# Lypd5 (Ly6/PLAUR domain-containing protein 5), Mus musculus

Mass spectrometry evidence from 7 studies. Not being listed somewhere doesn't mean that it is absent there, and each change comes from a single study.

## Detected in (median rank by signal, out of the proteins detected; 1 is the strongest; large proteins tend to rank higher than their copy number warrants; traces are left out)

saliva [rank 400 of 2700 (1 study)]
paw skin [rank 780 of 6900 (2 studies, 610 to 960)]
stomach [rank 2400 of 8000 (2 studies, 900 to 4000)]
forepaw [rank 2400 of 3500 (1 study)]

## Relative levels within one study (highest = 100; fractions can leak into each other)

paw skin 100

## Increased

amniotic fluid of mouse fetuses; day 17 vs day 15: quantified only in day 17 (n=3)
amniotic fluid of mouse fetuses; day 17 vs day 11: quantified only in day 17 (n=3)